**cimA, (R)-citramalate synthase in Nitrososphaera viennensis**

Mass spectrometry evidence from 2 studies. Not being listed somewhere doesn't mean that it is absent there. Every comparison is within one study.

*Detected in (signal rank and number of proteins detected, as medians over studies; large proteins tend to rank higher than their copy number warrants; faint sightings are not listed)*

cultured cells; #470 of 1100 (2 studies, 240 to 710)

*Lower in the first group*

0.1 mM vs 2 mM inorganic carbon, with catalase — Nitrososphaera viennensis strain EN76 cultures — 2.8-fold (n=9)
0 mM vs 0.25 mM inorganic carbon, with pyruvate — Nitrososphaera viennensis strain EN76 cultures — 5.2-fold (n=5)
0.1 mM vs 0.25 mM inorganic carbon, with pyruvate — Nitrososphaera viennensis strain EN76 cultures — 2.1-fold (n=5)